Rattus norvegicus Rlig1 RNA ligase 1

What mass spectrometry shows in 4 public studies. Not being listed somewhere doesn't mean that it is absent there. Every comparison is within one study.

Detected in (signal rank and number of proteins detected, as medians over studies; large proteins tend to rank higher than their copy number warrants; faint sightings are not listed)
spinal cord [rank 2100 of 7100 (1 study)]
INS-1E cells [rank 4900 of 10000 (1 study)]
hippocampus [rank 5800 of 8500 (2 studies, 5500 to 6100)]

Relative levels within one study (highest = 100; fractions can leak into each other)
fractions of INS-1E cells: cytoplasm 100, whole 36, membranes 5, nucleus 4

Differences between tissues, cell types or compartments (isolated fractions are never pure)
Rattus norvegicus INS-1E cells; cytoplasm vs total lysate: 1.9x higher (n=3)
Rattus norvegicus INS-1E cells; membrane fraction vs total lysate: 8.2x lower (n=3)
Rattus norvegicus INS-1E cells; nucleus vs total lysate: 8.9x lower (n=3)